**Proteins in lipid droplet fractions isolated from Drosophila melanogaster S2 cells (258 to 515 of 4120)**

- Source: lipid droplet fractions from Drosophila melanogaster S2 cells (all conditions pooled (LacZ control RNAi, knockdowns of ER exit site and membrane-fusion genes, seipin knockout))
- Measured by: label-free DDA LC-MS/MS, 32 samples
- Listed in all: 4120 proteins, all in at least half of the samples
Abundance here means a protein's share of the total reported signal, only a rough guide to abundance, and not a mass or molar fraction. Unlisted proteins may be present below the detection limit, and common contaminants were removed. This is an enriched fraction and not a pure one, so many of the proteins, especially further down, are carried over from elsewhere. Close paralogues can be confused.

Rank,Symbol,Description,Abundance (%),Detected in
258,Hop,Hsp70/Hsp90 organizing protein homolog,0.077,32/32
259,CD98hc,CD98 heavy chain,0.076,32/32
260,eIF3c,Eukaryotic translation initiation factor 3 subunit C,0.076,32/32
261,Fatp,"Fatty acid (Long chain) transport protein, isoform A",0.076,32/32
262,NTPase,nucleoside diphosphate phosphatase,0.076,32/32
263,spidey,RH59310p,0.075,32/32
264,deltaCOP,"Delta-coatomer protein, isoform B",0.075,32/32
265,His1,Histone H1,0.074,32/32
266,mys,Integrin beta-PS,0.074,30/32
267,bai,Transmembrane emp24 domain-containing protein bai,0.074,32/32
268,CG3731,"CG3731, isoform A",0.073,32/32
269,Dmel\CG8507,LD29322p,0.073,32/32
270,mod,DNA-binding protein modulo,0.072,32/32
271,Paics,Bifunctional phosphoribosylaminoimidazole carboxylase/phosphoribosylaminoimidazole succinocarboxamide synthetase,0.072,32/32
272,RpL29,Large ribosomal subunit protein eL29,0.072,32/32
273,CG17514,"CG17514, isoform A",0.072,32/32
274,Ras85D,Ras-like protein 1,0.071,32/32
275,eEF1beta,Probable elongation factor 1-beta,0.071,32/32
276,ste24a,CAAX prenyl protease,0.07,32/32
277,TSG101,Tumor suppressor protein 101,0.069,32/32
278,Sec61beta,Protein transport protein Sec61 subunit beta,0.069,32/32
279,ReepB,Receptor expression-enhancing protein,0.069,32/32
280,CG8306,Putative fatty acyl-CoA reductase CG8306,0.069,32/32
281,EP(2)2054,"Uncharacterized protein, isoform B",0.069,32/32
282,lva,Protein lava lamp,0.069,32/32
283,FeCh,"Ferrochelatase, mitochondrial",0.068,32/32
284,CG5382,Zinc finger protein-like 1 homolog,0.067,32/32
285,Sumo,Small ubiquitin-related modifier,0.067,32/32
286,tacc,"Transforming acidic coiled-coil protein, isoform A",0.067,32/32
287,epsilonCOP,Coatomer subunit epsilon,0.067,32/32
288,Sarm,NAD(+) hydrolase sarm1,0.066,32/32
289,CG32164,"CG32164, isoform A",0.066,32/32
290,Cs1,"Probable citrate synthase, mitochondrial",0.066,32/32
291,Ugt317A1,RE07815p,0.066,32/32
292,Vps4,vesicle-fusing ATPase,0.066,32/32
293,Ykt6,LD34211p,0.066,32/32
294,rump,FI21236p1,0.065,32/32
295,kl-2,Male fertility factor kl2,0.065,32/32
296,CG11151,"CG11151, isoform A",0.065,32/32
297,Arl8,ADP-ribosylation factor-like protein 8,0.065,32/32
298,Rho1,Ras-like GTP-binding protein Rho1,0.064,32/32
299,CG15684,Oxysterol-binding protein,0.064,32/32
300,Rab18,GH11193p,0.063,32/32
301,GstT1,Glutathione S transferase T1,0.063,32/32
302,RpL37-1,Large ribosomal subunit protein eL37A,0.063,32/32
303,AIMP2,Probable aminoacyl tRNA synthase complex-interacting multifunctional protein 2,0.062,32/32
304,Rab35,LD21953p,0.062,32/32
305,eIF2gamma,Eukaryotic translation initiation factor 2 subunit 3,0.062,32/32
306,Fkbp39,39 kDa FK506-binding nuclear protein,0.062,32/32
307,Nap1,LD21576p,0.062,32/32
308,CG3702,"CG3702, isoform A",0.062,32/32
309,ATPsynO,"ATP synthase subunit O, mitochondrial",0.061,32/32
310,RpL38,Large ribosomal subunit protein eL38,0.061,32/32
311,Vha55,V-type proton ATPase subunit B,0.061,32/32
312,Lamp1,Lysosome-associated membrane glycoprotein 5,0.061,32/32
313,LeuRS,leucine--tRNA ligase,0.061,32/32
314,Kdsr,3-dehydrosphinganine reductase,0.06,32/32
315,Ostgamma,GH11935p,0.06,32/32
316,ncd,Protein claret segregational,0.06,32/32
317,SrpRalpha,Signal recognition particle receptor subunit alpha homolog,0.06,32/32
318,CG9911,"CG9911, isoform C",0.06,32/32
319,anon-69Ag,FI19811p1,0.06,32/32
320,Tspo,GH02075p,0.06,32/32
321,B52,Serine-arginine protein 55,0.059,32/32
322,vig,LD07162p,0.059,32/32
323,prtp,Thioredoxin domain-containing protein 5 homolog,0.059,32/32
324,AP-2alpha,AP-2 complex subunit alpha,0.058,32/32
325,Spase25,Signal peptidase complex subunit 2,0.058,32/32
326,CG4729,"CG4729, isoform A",0.058,32/32
327,P58IPK,LD25575p,0.057,32/32
328,Pen,Importin subunit alpha,0.057,32/32
329,CG5787,"CG5787, isoform A",0.057,32/32
330,RpL36A,IP17351p,0.057,32/32
331,CPT2,Carnitine palmitoyltransferase 2,0.056,32/32
332,CalpA,Calpain-A,0.056,32/32
333,Rac1,Ras-related protein Rac1,0.056,32/32
334,OstStt3,Oligosaccharyl transferase 3,0.056,32/32
335,eIF3e,Eukaryotic translation initiation factor 3 subunit E,0.056,32/32
336,Dp1,"Dodeca-satellite-binding protein 1, isoform A",0.056,32/32
337,Mfe2,Peroxisomal multifunctional enzyme type 2,0.056,32/32
338,CG10778,"CG10778, isoform A",0.056,32/32
339,ImpL2,Neural/ectodermal development factor IMP-L2,0.056,32/32
340,ATPsynD,"ATP synthase subunit d, mitochondrial",0.056,32/32
341,Dmel\CG18596,LP02352p,0.055,32/32
342,Vha26,V-type proton ATPase subunit E,0.055,32/32
343,Fundc1,RE45833p,0.055,32/32
344,Srp68,Signal recognition particle subunit SRP68,0.055,32/32
345,BEST:LD29996,GH21273p,0.055,32/32
346,Dmel\CG5554,Thioredoxin-related transmembrane protein 1,0.054,32/32
347,Slh,Protein sly1 homolog,0.054,32/32
348,eIF3m,Eukaryotic translation initiation factor 3 subunit M,0.054,32/32
349,Sar1,small monomeric GTPase,0.054,32/32
350,Spp,SD07518p,0.054,32/32
351,cathD,Cathepsin D,0.053,32/32
352,CG11857,"CG11857, isoform B",0.053,32/32
353,Syb,Synaptobrevin,0.053,32/32
354,Rbcn-3A,Rabconnectin-3A,0.053,32/32
355,dre4,FACT complex subunit spt16,0.053,32/32
356,Sap-r,BcDNA.GH08312,0.053,32/32
357,Ufd4,E3 ubiquitin-protein ligase Ufd4,0.053,32/32
358,eff,Ubiquitin-conjugating enzyme E2-17 kDa,0.052,32/32
359,ATP6AP2,ATPase H(+)-transporting accessory protein 2,0.052,32/32
360,Sec22,EG:34F3.8 protein,0.052,32/32
361,EfTuM,Elongation factor Tu,0.052,32/32
362,eIF2alpha,Eukaryotic translation initiation factor 2 subunit 1,0.052,32/32
363,CG5525,T-complex protein 1 subunit delta,0.052,32/32
364,sel,Protein seele,0.052,32/32
365,CG7834,"CG7834, isoform A",0.051,32/32
366,Uev1A,GEO06356p1,0.051,32/32
367,Rbcn-3B,Rabconnectin-3B,0.051,32/32
368,me31B,ATP-dependent RNA helicase me31b,0.05,32/32
369,lin,Protein lines,0.049,32/32
370,CG10616,Protein odr-4 homolog,0.049,32/32
371,RpL35,Large ribosomal subunit protein uL29,0.049,32/32
372,Sply,Sphingosine-1-phosphate lyase,0.049,32/32
373,CG4769,"CG4769, isoform A",0.049,32/32
374,Scsalpha1,"Succinate--CoA ligase [ADP/GDP-forming] subunit alpha, mitochondrial",0.049,32/32
375,Dgp-1,"Dgp-1, isoform A",0.049,32/32
376,Sec23,"Sec23, isoform A",0.049,32/32
377,CHOp24,"CHOp24, isoform A",0.049,32/32
378,Manf,Mesencephalic astrocyte-derived neurotrophic factor homolog,0.049,32/32
379,ATPsynB,"ATP synthase subunit b, mitochondrial",0.049,32/32
380,Srp54k,Signal recognition particle 54 kDa protein,0.048,32/32
381,sqd,RNA-binding protein squid,0.048,32/32
382,Vha44,V-type proton ATPase subunit C,0.048,32/32
383,Sac1,Phosphatidylinositol-3-phosphatase SAC1,0.047,32/32
384,atl,Atlastin,0.047,32/32
385,Tango1,Transport and Golgi organization protein 1,0.047,32/32
386,Kap-alpha3,Importin subunit alpha,0.047,32/32
387,eIF3b,Eukaryotic translation initiation factor 3 subunit B,0.046,32/32
388,Stat92E,Signal transducer and transcription activator,0.046,32/32
389,Acaa,HL08109p,0.046,32/32
390,Stim,Stromal interaction molecule homolog,0.046,32/32
391,Rbp2,,0.046,32/32
392,Mcad,"Medium-chain specific acyl-CoA dehydrogenase, mitochondrial",0.046,32/32
393,VhaSFD,V-type proton ATPase subunit H,0.046,32/32
394,CG31729-RA,"CG31729, isoform A",0.046,32/32
395,CG7324,"CG7324, isoform B",0.046,32/32
396,GAA1,Glycosylphosphatidylinositol anchor attachment 1,0.046,32/32
397,BcDNA.GH08385,BcDNA.GH08385,0.046,32/32
398,Tango14,"ditrans,polycis-polyprenyl diphosphate synthase [(2E,6E)-farnesyldiphosphate specific]",0.045,32/32
399,lic,Licorne,0.045,32/32
400,MRP,ABC-type glutathione-S-conjugate transporter,0.045,32/32
401,ArgRS,"Probable arginine--tRNA ligase, cytoplasmic",0.045,32/32
402,Top2,DNA topoisomerase 2,0.044,32/32
403,Mgtor,Nucleoprotein TPR,0.044,32/32
404,ALiX,ALG-2 interacting protein X,0.044,32/32
405,rin,AT27578p,0.044,32/32
406,Prx4,thioredoxin-dependent peroxiredoxin,0.044,32/32
407,ScpX,Sterol carrier protein 2,0.044,32/32
408,Hsdl2,Hydroxysteroid dehydrogenase-like protein 2,0.044,32/32
409,SrpRbeta,Signal recognition particle receptor subunit beta,0.044,32/32
410,PMCA,"Plasma membrane calcium ATPase, isoform J",0.043,32/32
411,Slbp,Histone RNA hairpin-binding protein,0.043,31/32
412,Dbp80,DEAD-box helicase Dbp80,0.043,32/32
413,bsf,Bicoid stability factor,0.043,32/32
414,l(1)G0193,"Lethal (1) G0193, isoform B",0.043,32/32
415,eca,Transmembrane emp24 domain-containing protein eca,0.042,32/32
416,Nep5,"Neprilysin 5, isoform A",0.042,32/32
417,AnxB9,Annexin B9,0.042,32/32
418,Cam,Calmodulin,0.041,32/32
419,Nlp,Nucleoplasmin-like protein,0.041,32/32
420,galectin,Galectin,0.041,32/32
421,Mad1,FI09619p,0.041,32/32
422,CG5174,"CG5174, isoform H",0.041,32/32
423,eIF3l,Eukaryotic translation initiation factor 3 subunit L,0.041,32/32
424,Srp72,Signal recognition particle subunit SRP72,0.041,32/32
425,larp,La-related protein 1,0.041,32/32
426,nocte,"No circadian temperature entrainment, isoform D",0.041,32/32
427,Rpt1,26S proteasome regulatory complex subunit p48B,0.041,32/32
428,Dmel\CG6230,FI03653p,0.04,32/32
429,Elmod,LD01482p,0.04,32/32
430,CG6512,"CG6512, isoform A",0.04,32/32
431,EMC2B,ER membrane protein complex subunit 2,0.039,32/32
432,LanA,Laminin subunit alpha,0.039,32/32
433,CG1518,"CG1518, isoform A",0.039,32/32
434,CCT2,T-complex protein 1 subunit beta,0.039,32/32
435,Aldh,Aldehyde dehydrogenase,0.039,32/32
436,Pvr,"PDGF-and VEGF-receptor related, isoform A",0.039,32/32
437,Mtch,LD43650p,0.039,32/32
438,CG17544-RA,Acyl-coenzyme A oxidase,0.038,32/32
439,eIF4E1,Eukaryotic translation initiation factor 4E1,0.038,32/32
440,Trp1,Translocation protein SEC62,0.038,32/32
441,Sec13,Protein SEC13 homolog,0.038,32/32
442,lost,"Growl, isoform B",0.038,32/32
443,Msp300,"Muscle-specific protein 300, isoform G",0.038,32/32
444,l(2)k09913,"Lethal (2) k09913, isoform D",0.038,32/32
445,Map205,205 kDa microtubule-associated protein,0.038,32/32
446,Akap200,A-kinase anchor protein 200,0.038,32/32
447,Dpm1,Dolichol-phosphate mannosyltransferase subunit 1,0.038,32/32
448,Cdc42,Cdc42 homolog,0.037,32/32
449,SelT,Thioredoxin reductase-like selenoprotein T homolog CG3887,0.037,32/32
450,CDase,Neutral ceramidase,0.037,32/32
451,stac,Protein unc-13 homolog 4B,0.037,32/32
452,Ndf,Cytokine-like nuclear factor N-PAC,0.037,32/32
453,pix,Protein Pixie,0.037,32/32
454,Klp61F,Kinesin-like protein Klp61F,0.037,32/32
455,cu,Nocturnin,0.037,32/32
456,Idh3a,"Probable isocitrate dehydrogenase [NAD] subunit alpha, mitochondrial",0.037,32/32
457,Fkbp14,"Fkbp13, isoform A",0.037,32/32
458,PP2A-B,"PP2A-B, isoform K",0.037,32/32
459,Got2,Aspartate aminotransferase,0.037,32/32
460,MED26,Mediator of RNA polymerase II transcription subunit 26,0.036,30/32
461,Sec24AB,"Secretory 24AB, isoform A",0.036,32/32
462,eIF3h,Eukaryotic translation initiation factor 3 subunit H,0.036,32/32
463,Dmel\CG11267,"10 kDa heat shock protein, mitochondrial",0.036,32/32
464,Gbeta13F,Guanine nucleotide-binding protein subunit beta-1,0.036,32/32
465,AP-2mu,"AP-50, isoform A",0.036,32/32
466,l(1)G0289,LD40707p,0.036,32/32
467,Cyp6a17,Probable cytochrome P450 6a17,0.035,32/32
468,Nup154,Nuclear pore complex protein Nup154,0.035,32/32
469,Pfk,ATP-dependent 6-phosphofructokinase,0.035,32/32
470,nudC,Nuclear migration protein nudC,0.035,32/32
471,Dmel\CG1309,GH07444p,0.035,32/32
472,Rme-8,Receptor mediated endocytosis 8,0.035,32/32
473,wal,"Walrus, isoform A",0.035,32/32
474,CG1673,Branched-chain-amino-acid aminotransferase,0.034,32/32
475,RhoGEF2,"RhoGEF2, isoform D",0.034,32/32
476,Ilk,"Integrin linked kinase, isoform A",0.034,32/32
477,CK01296,Translocon-associated protein subunit gamma,0.034,32/32
478,nonA,Protein no-on-transient A,0.034,32/32
479,Dmel\CG15784,IP13321p,0.034,32/32
480,Nipped-A,Transcription-associated protein 1,0.034,32/32
481,Q9VKZ7_DROME,Nicalin,0.034,32/32
482,VhaAC39-1,V-type proton ATPase subunit d 1,0.034,32/32
483,Npl4,Nuclear protein localization protein 4 homolog,0.034,32/32
484,PGS1,CDP-diacylglycerol--glycerol-3-phosphate 3-phosphatidyltransferase,0.033,32/32
485,Ote,Otefin,0.033,32/32
486,Uggt,UDP-glucose:glycoprotein glucosyltransferase,0.033,32/32
487,CG7546,"CG7546, isoform B",0.033,32/32
488,Chd64,Calponin-like protein Chd64,0.033,32/32
489,Hmt-1,Heavy metal tolerance factor 1,0.033,32/32
490,LKR,Lysine ketoglutarate reductase,0.033,32/32
491,VhaAC45,V-type proton ATPase subunit S1,0.032,32/32
492,Fs(2)Ket,Importin subunit beta,0.032,32/32
493,ArfGAP3,"ADP-ribosylation factor GTPase activating protein 3, isoform E",0.032,32/32
494,Nc73EF,"Neural conserved at 73EF, isoform F",0.032,32/32
495,eIF3k,Eukaryotic translation initiation factor 3 subunit K,0.032,32/32
496,BcDNA:AT30027,FI08349p,0.032,32/32
497,CG15099,Protein DOP1 homolog,0.032,32/32
498,l(2)06225,"Lethal (2) 06225, isoform A",0.032,32/32
499,wol,Dolichyl-phosphate beta-glucosyltransferase,0.032,32/32
500,mon2,Protein MON2 homolog,0.031,32/32
501,path,Proton-coupled amino acid transporter-like protein pathetic,0.031,32/32
502,Iswi,Chromatin-remodeling complex ATPase chain Iswi,0.031,32/32
503,l(1)G0320,Translocon-associated protein subunit alpha,0.031,32/32
504,Surf4,Surfeit locus protein 4 homolog,0.031,32/32
505,Cdc37,Hsp90 co-chaperone Cdc37,0.031,32/32
506,cPges,Cytosolic Prostaglandin E synthase,0.031,32/32
507,chb,CLIP-associating protein,0.031,32/32
508,CG9485,"CG9485, isoform B",0.031,32/32
509,Imp,IGF-II mRNA-binding protein,0.031,32/32
510,CtsF,Cathepsin F,0.031,32/32
511,TM9SF4,Transmembrane 9 superfamily member,0.031,32/32
512,CG15523,"CG15523, isoform A",0.031,32/32
513,RanGAP,Ran GTPase-activating protein,0.031,32/32
514,eEF1delta,Probable elongation factor 1-delta,0.03,32/32
515,Pex11ab,Peroxin 11,0.03,32/32